Amotl1 (Angiomotin-like 1) in Rattus norvegicus

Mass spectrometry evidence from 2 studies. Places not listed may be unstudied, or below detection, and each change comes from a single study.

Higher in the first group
NHE6 knockout vs wild type — hippocampus of 8.5-month-old male rats — 1.4x (n=7)

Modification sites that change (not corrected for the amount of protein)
S804 phosphorylation (F1LZQ6): DNP vs untreated — differentiated rat L6 myotubes — 1.8x higher (n=4)
S804 phosphorylation (F1LZQ6): aripiprazole vs untreated — differentiated rat L6 myotubes — 2x higher (n=4)
S804 phosphorylation (F1LZQ6): AICAR and A-769662 vs untreated — differentiated rat L6 myotubes — 1.7x higher (n=3)
S804 phosphorylation (F1LZQ6): hyperosmotic stress vs untreated — differentiated rat L6 myotubes — 2.5x lower (n=3)